**Plasmodium berghei small GTP-binding protein sar1, putative (PBANKA_0718800)**

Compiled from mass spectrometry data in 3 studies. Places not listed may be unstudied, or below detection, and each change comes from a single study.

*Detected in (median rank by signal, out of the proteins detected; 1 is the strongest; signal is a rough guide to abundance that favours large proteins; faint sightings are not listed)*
- zygotes | #300 of 1200 (1 study)
- schizonts | #410 of 1800 (1 study)
- salivary gland (Anopheles gambiae with Plasmodium berghei) | #1100 of 3000 (1 study)

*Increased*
- Plasmodium berghei infection vs uninfected, in salivary glands of adult female Anopheles gambiae mosquitoes: quantified only in P. berghei infected (n=3)